# Human saliva one month after non-surgical periodontitis treatment versus before

Whole saliva from adults with stage III, grade C periodontitis was compared between the visit before non-surgical periodontal treatment and one month after it. The treatment removes plaque and calculus from tooth and root surfaces, which usually lowers gum inflammation and bleeding. Cleared saliva supernatant was analysed by label-free proteomics.

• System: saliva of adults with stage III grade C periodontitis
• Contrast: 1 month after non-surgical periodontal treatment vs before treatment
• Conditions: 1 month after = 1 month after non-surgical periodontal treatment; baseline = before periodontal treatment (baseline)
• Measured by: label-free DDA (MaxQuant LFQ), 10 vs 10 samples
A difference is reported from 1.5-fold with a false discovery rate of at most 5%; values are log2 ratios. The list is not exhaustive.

Of 559 proteins compared, 36 were higher and 18 lower in “1 month after” than in “baseline”.

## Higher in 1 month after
Symbol	Log2 ratio	q
SPRR3	+3.1	0.004
ADIRF	+2.3	0.01
KRT14	+1.7	0.05
SERPINB3	+1.6	0.01
DMBT1	+1.3	0.03
KRT1	+1.3	0.01
SERPINB13	+1.2	0.007
CES2	+1.2	0.02
MUC7	+1.1	0.04
ATP5F1B	+1.1	0.03
BPIFA2	+1.0	0.03
DSC2	+1.0	0.008
CALML3	+1.0	0.02
ANXA1	+1.0	0.03
SPINK5	+1.0	0.02
IL36A	+1.0	0.05
DSG3	+0.9	0.02
TUBB4B/TUBB4A	+0.9	0.03
KRT10	+0.9	0.04
ALDH3A1	+0.9	0.04
CHI3L2	+0.9	0.02
TUBA1C/TUBA1A/TUBA1B/…	+0.9	0.02
SERPINB5	+0.9	0.04
CLU	+0.9	0.02
TCN1	+0.8	0.02
B2M	+0.8	0.005
CSTA	+0.8	0.01
IVL	+0.8	0.04
SFN	+0.8	0.02
EZR	+0.8	0.03
PIGR	+0.8	0.01
A2ML1	+0.8	0.03
IGKV1-5	+0.7	0.01
ZG16B	+0.7	0.02
CRNN	+0.6	0.01
DSG1	+0.6	0.03

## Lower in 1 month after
Symbol	Log2 ratio	q
SLC4A1	-3.4	0.02
CA1	-3.3	0.01
HBD	-3.1	0.008
HBA1	-1.9	0.01
PRDX2	-1.7	0.02
MACROH2A1	-1.6	0.03
ANP32A	-1.6	0.04
LMNB1	-1.5	0.004
HBB	-1.3	0.008
S100A12	-1.1	0.05
HMGB2	-1.0	0.04
BLVRB	-1.0	0.03
EEF1G	-0.9	0.008
SERPINB10	-0.8	0.008
SPTAN1	-0.8	0.008
PSMA2	-0.7	0.03
SPTBN1	-0.7	0.02
CAT	-0.6	0.02

The strongest decreases are red-cell proteins such as band 3, carbonic anhydrase 1 and hemoglobin chains, together with the neutrophil protein S100-A12, matching less bleeding and inflammation of the gums. Increases are dominated by squamous epithelial and cornified-envelope proteins (SPRR3, keratin 14, serpin B3, involucrin, desmoglein-3, cystatin-A) alongside salivary DMBT1, mucin-7 and BPIFA2. Because whole saliva carries blood, leukocytes and shed epithelium, many changes reflect shifts in these sources rather than altered gene expression.